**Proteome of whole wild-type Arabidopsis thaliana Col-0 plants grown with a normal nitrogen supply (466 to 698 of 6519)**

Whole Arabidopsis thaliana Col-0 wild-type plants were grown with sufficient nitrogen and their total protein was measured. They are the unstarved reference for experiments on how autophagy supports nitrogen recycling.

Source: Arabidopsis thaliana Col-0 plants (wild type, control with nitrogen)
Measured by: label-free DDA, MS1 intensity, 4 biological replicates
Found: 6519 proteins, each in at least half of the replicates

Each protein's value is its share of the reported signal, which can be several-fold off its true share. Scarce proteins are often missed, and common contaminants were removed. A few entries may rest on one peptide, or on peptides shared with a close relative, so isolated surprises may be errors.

| Gene | Protein name | Amount (%) |
| --- | --- | --- |
| At1g14810 | Semialdehyde dehydrogenase family protein | 0.042 |
| PDIL1-4 | Protein disulfide isomerase-like 1-4 | 0.042 |
| TSB1 | Tryptophan synthase beta chain 1, chloroplastic | 0.042 |
| ACR11 | ACT domain-containing protein ACR11 | 0.041 |
| SAM1 | S-adenosylmethionine synthase 1 | 0.041 |
| LEC | Lectin-like protein LEC | 0.041 |
| RPN7 | 26S proteasome non-ATPase regulatory subunit 6 homolog | 0.041 |
| CYP73A5 | Trans-cinnamate 4-monooxygenase | 0.041 |
| E1 ALPHA | Pyruvate dehydrogenase E1 component subunit alpha-1, mitochondrial | 0.041 |
| HSP90-6 | Heat shock protein 90-6, mitochondrial | 0.041 |
| GLPK | Glycerol kinase | 0.041 |
| RPL28C | Large ribosomal subunit protein eL28y | 0.041 |
| RPN6 | 26S proteasome non-ATPase regulatory subunit 11 homolog | 0.04 |
| RPS20A | Small ribosomal subunit protein uS10z/uS10x | 0.04 |
| PAE1 | Proteasome subunit alpha type-5-A | 0.04 |
| HS1 | Stress-response A/B barrel domain-containing protein HS1 | 0.04 |
| CLPP5 | ATP-dependent Clp protease proteolytic subunit 5, chloroplastic | 0.04 |
| CLPP4 | ATP-dependent Clp protease proteolytic subunit 4, chloroplastic | 0.04 |
| GLN1-3 | Glutamine synthetase cytosolic isozyme 1-3 | 0.04 |
| GSH2 | Glutathione synthetase, chloroplastic | 0.04 |
| RPL9 | Large ribosomal subunit protein bL9c | 0.04 |
| FQR1 | NAD(P)H dehydrogenase (quinone) FQR1 | 0.04 |
| TIC110 | Protein TIC110, chloroplastic | 0.04 |
| PAG1 | Proteasome subunit alpha type-3 | 0.04 |
| At5g27470 | Serine--tRNA ligase, cytoplasmic | 0.04 |
| GRF2 | 14-3-3-like protein GF14 omega | 0.039 |
| VDAC3 | Mitochondrial outer membrane protein porin 3 | 0.039 |
| AKHSDH1 | Bifunctional aspartokinase/homoserine dehydrogenase 1, chloroplastic | 0.039 |
| RPS7A | Small ribosomal subunit protein eS7z | 0.039 |
| GAD1 | Glutamate decarboxylase 1 | 0.039 |
| At1g60710 | Probable aldo-keto reductase 4 | 0.039 |
| RPP1A | Large ribosomal subunit protein P1w | 0.039 |
| PATL2 | Patellin-2 | 0.039 |
| LFNR1 | Ferredoxin--NADP reductase, leaf isozyme 1, chloroplastic | 0.039 |
| TSN1 | Ribonuclease TUDOR 1 | 0.039 |
| EIF(ISO)4G1 | Eukaryotic translation initiation factor isoform 4G-1 | 0.039 |
| At5g23830 | MD-2-related lipid-recognition domain-containing protein | 0.038 |
| CINV1 | Alkaline/neutral invertase CINV1 | 0.038 |
| RPT2B | 26S proteasome regulatory subunit 4 homolog B | 0.038 |
| ACX3 | Acyl-coenzyme A oxidase 3, peroxisomal | 0.038 |
| PER69 | Peroxidase 69 | 0.038 |
| NTF2B | Nuclear transport factor 2B | 0.038 |
| CHLD | Magnesium-chelatase subunit ChlD, chloroplastic | 0.038 |
| MTN1 | 5'-methylthioadenosine nucleosidase | 0.038 |
| SEC31B | Protein transport protein SEC31 homolog B | 0.038 |
| BCA4 | Beta carbonic anhydrase 4 | 0.038 |
| At1g52360 | Coatomer subunit beta'-2 | 0.038 |
| ALDH10A8 | Aminoaldehyde dehydrogenase ALDH10A8, chloroplastic | 0.038 |
| SPDSYN1 | Spermidine synthase 1 | 0.038 |
| EMB3003 | Dihydrolipoyllysine-residue acetyltransferase component 5 of pyruvate dehydrogenase complex, chloroplastic | 0.038 |
| IMPA2 | Importin subunit alpha-2 | 0.037 |
| FER1 | Ferritin-1, chloroplastic | 0.037 |
| At3g52300 | ATP synthase subunit d, mitochondrial | 0.037 |
| RPL6 | Large ribosomal subunit protein uL6c | 0.037 |
| At2g35040 | MGS-like domain-containing protein | 0.037 |
| ACX1 | Peroxisomal acyl-coenzyme A oxidase 1 | 0.037 |
| PSRP2 | Small ribosomal subunit protein cS22 | 0.037 |
| CAM7 | Calmodulin-7 | 0.037 |
| PYD1 | Dihydropyrimidine dehydrogenase (NADP(+)), chloroplastic | 0.037 |
| PXM16 | Insulin-degrading enzyme-like 1, peroxisomal | 0.037 |
| AT5G26260.1 |  | 0.037 |
| PDIL2-1 | Protein disulfide-isomerase like 2-1 | 0.037 |
| APS2 | ATP sulfurylase 2 | 0.037 |
| RPL7C | Large ribosomal subunit protein uL30x | 0.037 |
| At3g58140 | Phenylalanine--tRNA ligase, chloroplastic/mitochondrial | 0.037 |
| NUDT3 | Nudix hydrolase 3 | 0.036 |
| psaD1 | Photosystem I reaction center subunit II-1, chloroplastic | 0.036 |
| AKR2A | Ankyrin repeat domain-containing protein 2A | 0.036 |
| NMT2 | Phosphoethanolamine N-methyltransferase 2 | 0.036 |
| NAP1;2 | Nucleosome assembly protein 1;2 | 0.036 |
| KTI4 | Kunitz trypsin inhibitor 4 | 0.036 |
| RPT1A | 26S proteasome regulatory subunit 7 homolog A | 0.036 |
| APS1 | Glucose-1-phosphate adenylyltransferase small subunit, chloroplastic | 0.036 |
| CPN10-2 | 10 kDa chaperonin 2, chloroplastic | 0.036 |
| DAPF | Diaminopimelate epimerase, chloroplastic | 0.036 |
| WIN1 | Acetylornithine aminotransferase, chloroplastic/mitochondrial | 0.036 |
| At5g02240 | Uncharacterized protein At5g02240 | 0.036 |
| At4g13780 | Methionine--tRNA ligase, cytoplasmic | 0.036 |
| HCF136 | Photosystem II stability/assembly factor HCF136, chloroplastic | 0.036 |
| At5g10920 | Argininosuccinate lyase, chloroplastic | 0.036 |
| HISN4 | Imidazole glycerol phosphate synthase hisHF, chloroplastic | 0.036 |
| NAD-ME2 | NAD-dependent malic enzyme 2, mitochondrial | 0.036 |
| SFGH | S-formylglutathione hydrolase | 0.036 |
| OXP1 | 5-oxoprolinase 1 | 0.036 |
| SUS1 | Sucrose synthase 1 | 0.035 |
| NTR2 | Thioredoxin reductase 2 | 0.035 |
| KPNB1 | Importin subunit beta-1 | 0.035 |
| CARA | Carbamoyl phosphate synthase small chain, chloroplastic | 0.035 |
| At3g15360 | Thioredoxin M4, chloroplastic | 0.035 |
| PIP2-1 | Aquaporin PIP2-1 | 0.035 |
| At5g04885 | Uncharacterized protein At5g04885 | 0.035 |
| At1g16350 | Inosine-5'-monophosphate dehydrogenase 2 | 0.035 |
| At2g21870 | Probable ATP synthase 24 kDa subunit, mitochondrial | 0.035 |
| HACL | 2-hydroxyacyl-CoA lyase | 0.035 |
| ALS | Acetolactate synthase, chloroplastic | 0.035 |
| At4g22670 | FAM10 family protein At4g22670 | 0.035 |
| UGE1 | Bifunctional UDP-glucose 4-epimerase and UDP-xylose 4-epimerase 1 | 0.035 |
| DHQS | 3-dehydroquinate synthase, chloroplastic | 0.035 |
| CAC3 | Acetyl-coenzyme A carboxylase carboxyl transferase subunit alpha, chloroplastic | 0.035 |
| EMB1027 | Arginine--tRNA ligase, chloroplastic/mitochondrial | 0.035 |
| TIF3F1 | Eukaryotic translation initiation factor 3 subunit F | 0.034 |
| At4g38220 | aquaporin interactor | 0.034 |
| At3g54400 | Peptidase A1 domain-containing protein | 0.034 |
| GEP | Probable glutamyl endopeptidase, chloroplastic | 0.034 |
| RBG7 | Glycine-rich RNA-binding protein 7 | 0.034 |
| HOP2 | Hsp70-Hsp90 organizing protein 2 | 0.034 |
| RRF | Ribosome-recycling factor, chloroplastic | 0.034 |
| ENO1 | Enolase 1, chloroplastic | 0.034 |
| PMM | Phosphomannomutase | 0.034 |
| At1g78830 | EP1-like glycoprotein 2 | 0.034 |
| FFC | Signal recognition particle subunit SRP54, chloroplastic | 0.034 |
| SYNC1 | Asparagine--tRNA ligase, cytoplasmic 1 | 0.034 |
| DHAR3 | Glutathione S-transferase DHAR3, chloroplastic | 0.034 |
| NIA2 | Nitrate reductase [NADH] 2 | 0.034 |
| PAB4 | Polyadenylate-binding protein 4 | 0.034 |
| PAA2 | Proteasome subunit alpha type-6-B | 0.034 |
| PYRB | Aspartate carbamoyltransferase, chloroplastic | 0.034 |
| DTC | Mitochondrial dicarboxylate/tricarboxylate transporter DTC | 0.034 |
| LHCA3 | Photosystem I chlorophyll a/b-binding protein 3-1, chloroplastic | 0.033 |
| CP33 | RNA-binding protein CP33, chloroplastic | 0.033 |
| At2g45300 | 3-phosphoshikimate 1-carboxyvinyltransferase, chloroplastic | 0.033 |
| SHM3 | Serine hydroxymethyltransferase 3, chloroplastic | 0.033 |
| ACLA-3 | ATP-citrate synthase alpha chain protein 3 | 0.033 |
| CNX1 | Calnexin homolog 1 | 0.033 |
| RPT5A | 26S proteasome regulatory subunit 6A homolog A | 0.033 |
| CSP41A | Chloroplast stem-loop binding protein of 41 kDa a, chloroplastic | 0.033 |
| LTA2 | Dihydrolipoyllysine-residue acetyltransferase component 4 of pyruvate dehydrogenase complex, chloroplastic | 0.033 |
| RFS6 | Probable galactinol--sucrose galactosyltransferase 6 | 0.033 |
| HISN8 | Histidinol dehydrogenase, chloroplastic | 0.033 |
| MP3 | Probable steroid-binding protein 3 | 0.033 |
| At5g58330 | Malate dehydrogenase [NADP], chloroplastic | 0.033 |
| MLP43 | MLP-like protein 43 | 0.033 |
| MTHFR2 | Methylenetetrahydrofolate reductase (NADH) 2 | 0.033 |
| ALDH12A1 | Delta-1-pyrroline-5-carboxylate dehydrogenase 12A1, mitochondrial | 0.033 |
| RPT4A | 26S proteasome regulatory subunit 10B homolog A | 0.033 |
| PMDH2 | Malate dehydrogenase 2, peroxisomal | 0.032 |
| OTC | Ornithine transcarbamylase, chloroplastic | 0.032 |
| CAD4 | Cinnamyl alcohol dehydrogenase 4 | 0.032 |
| NAA15 | N-terminal acetyltransferase A complex auxiliary subunit NAA15 | 0.032 |
| IPMS1 | 2-isopropylmalate synthase 1, chloroplastic | 0.032 |
| PCK1 | Phosphoenolpyruvate carboxykinase (ATP) 1 | 0.032 |
| FIE | Polycomb group protein FERTILIZATION-INDEPENDENT ENDOSPERM | 0.032 |
| rps2 | Small ribosomal subunit protein uS2c | 0.032 |
| GAPCP1 | Glyceraldehyde-3-phosphate dehydrogenase GAPCP1, chloroplastic | 0.032 |
| CYS6 | Cysteine proteinase inhibitor 6 | 0.032 |
| NRS/ER | Bifunctional dTDP-4-dehydrorhamnose 3,5-epimerase/dTDP-4-dehydrorhamnose reductase | 0.032 |
| LPD2 | Dihydrolipoyl dehydrogenase 2, chloroplastic | 0.032 |
| At5g26710 | Glutamate--tRNA ligase, cytoplasmic | 0.032 |
| RPS12A | Small ribosomal subunit protein eS12z | 0.032 |
| GSTL3 | Glutathione S-transferase L3 | 0.032 |
| At2g14880 | DM2 domain-containing protein | 0.032 |
| IBI1 | Aspartate--tRNA ligase 2, cytoplasmic | 0.032 |
| BCAT3 | Branched-chain-amino-acid aminotransferase 3, chloroplastic | 0.032 |
| JAL22 | Jacalin-related lectin 22 | 0.032 |
| STIC2 | Nucleoid-associated protein At2g24020, chloroplastic | 0.032 |
| RPL38A | Large ribosomal subunit protein eL38z/eL38y | 0.032 |
| AT1G15820.1 | light harvesting complex photosystem II subunit 6 | 0.031 |
| RPS13 | Small ribosomal subunit protein uS13c | 0.031 |
| PDIL1-2 | Protein disulfide isomerase-like 1-2 | 0.031 |
| AOR | NADPH-dependent alkenal/one oxidoreductase, chloroplastic | 0.031 |
| PSBO1 | Oxygen-evolving enhancer protein 1-1, chloroplastic | 0.031 |
| STR1 | Thiosulfate/3-mercaptopyruvate sulfurtransferase 1, mitochondrial | 0.031 |
| IDH5 | Isocitrate dehydrogenase [NAD] catalytic subunit 5, mitochondrial | 0.031 |
| UBP13 | Ubiquitin C-terminal hydrolase 13 | 0.031 |
| PAB2 | Polyadenylate-binding protein 2 | 0.031 |
| LHCA4 | Chlorophyll a-b binding protein 4, chloroplastic | 0.031 |
| At1g18270 | Ketose-bisphosphate aldolase class-II family protein | 0.031 |
| TIF3I1 | Eukaryotic translation initiation factor 3 subunit I | 0.031 |
| At1g70730 | Probable phosphoglucomutase, cytoplasmic 2 | 0.031 |
| PAD2 | Proteasome subunit alpha type-7-B | 0.031 |
| RPN11 | 26S proteasome non-ATPase regulatory subunit 14 homolog | 0.031 |
| SOT18 | Cytosolic sulfotransferase 18 | 0.031 |
| DIM | Delta(24)-sterol reductase | 0.031 |
| PRF1 | Profilin-1 | 0.031 |
| CBR2 | NADH-cytochrome b5 reductase-like protein | 0.031 |
| AT5G56350.1 |  | 0.031 |
| CDSP32 | Thioredoxin-like protein CDSP32, chloroplastic | 0.031 |
| At5g55070 | Dihydrolipoyllysine-residue succinyltransferase component of 2-oxoglutarate dehydrogenase complex 1, mitochondrial | 0.031 |
| ADG2 | Glucose-1-phosphate adenylyltransferase large subunit 1, chloroplastic | 0.031 |
| ATX1 | Copper transport protein ATX1 | 0.03 |
| At1g66430 | Probable fructokinase-6, chloroplastic | 0.03 |
| RPL35A | Large ribosomal subunit protein uL29z | 0.03 |
| At3g24170 | Glutathione reductase, cytosolic | 0.03 |
| PBF1 | Proteasome subunit beta type-1 | 0.03 |
| REC1 | Protein REDUCED CHLOROPLAST COVERAGE 1 | 0.03 |
| CYP19-3 | Peptidyl-prolyl cis-trans isomerase CYP19-3 | 0.03 |
| GDH1 | Glycine cleavage system H protein 1, mitochondrial | 0.03 |
| PP2AA1 | Serine/threonine-protein phosphatase 2A 65 kDa regulatory subunit A alpha isoform | 0.03 |
| ATPC | ATP synthase subunit gamma, mitochondrial | 0.03 |
| AIG2LB | AIG2-like protein B | 0.03 |
| RPN12A | 26S proteasome non-ATPase regulatory subunit 8 homolog A | 0.03 |
| RPL28A | Large ribosomal subunit protein eL28z | 0.03 |
| PDIL1-3 | Protein disulfide isomerase-like 1-3 | 0.03 |
| RPS28A | Small ribosomal subunit protein eS28z/eS28y | 0.029 |
| ENODL2 | Early nodulin-like protein 2 | 0.029 |
| RPL36A | Large ribosomal subunit protein eL36z | 0.029 |
| ISPH | 4-hydroxy-3-methylbut-2-enyl diphosphate reductase, chloroplastic | 0.029 |
| PAB1 | Proteasome subunit alpha type-2-A | 0.029 |
| CML13 | Probable calcium-binding protein CML13 | 0.029 |
| EIF2B | Eukaryotic translation initiation factor 2 subunit beta | 0.029 |
| GRF6 | 14-3-3-like protein G-BOX factor 14 lambda | 0.029 |
| GGP1 | Gamma-glutamyl peptidase 1 | 0.029 |
| UPP | Uracil phosphoribosyltransferase, chloroplastic | 0.029 |
| VLN3 | Villin-3 | 0.029 |
| RPP3B | Large ribosomal subunit protein P3y | 0.029 |
| PER22 | Peroxidase 22 | 0.029 |
| GLYK | D-glycerate 3-kinase, chloroplastic | 0.029 |
| BXL1 | Beta-D-xylosidase 1 | 0.029 |
| GRXC2 | Glutaredoxin-C2 | 0.029 |
| At1g03680 | Thioredoxin M1, chloroplastic | 0.029 |
| RPL10A | Large ribosomal subunit protein uL16z | 0.029 |
| AT1G70770.1 |  | 0.029 |
| RPL15 | Large ribosomal subunit protein uL15c | 0.029 |
| At1g13930 | Nodulin-related protein 2 | 0.029 |
| At3g08943 | ARM repeat superfamily protein | 0.029 |
| CHC2 | Clathrin heavy chain 2 | 0.029 |
| CAS | Exportin-2 | 0.029 |
| NAP1;1 | Nucleosome assembly protein 1;1 | 0.029 |
| ARP7 | Actin-related protein 7 | 0.029 |
| AIP1-2 | Actin-interacting protein 1-2 | 0.029 |
| TIP1-2 | Aquaporin TIP1-2 | 0.028 |
| UMK3 | UMP-CMP kinase 3 | 0.028 |
| RPE | Ribulose-5-phosphate-3-epimerase, chloroplastic | 0.028 |
| PAP26 | Bifunctional purple acid phosphatase 26 | 0.028 |
| GLY3 | Persulfide dioxygenase ETHE1 homolog, mitochondrial | 0.028 |
| At3g59040 | Pentatricopeptide repeat-containing protein At3g59040 | 0.028 |
| GAPA2 | Glyceraldehyde-3-phosphate dehydrogenase GAPA2, chloroplastic | 0.028 |
| PORB | Protochlorophyllide reductase B, chloroplastic | 0.028 |
| FIB2 | rRNA 2'-O-methyltransferase fibrillarin 2 | 0.028 |
| UP3 | Stress-response A/B barrel domain-containing protein UP3 | 0.028 |
| GRF4 | 14-3-3-like protein GF14 phi | 0.028 |
| GLDP2 | Glycine dehydrogenase (decarboxylating) 2, mitochondrial | 0.028 |
| GAL1 | Galactokinase | 0.028 |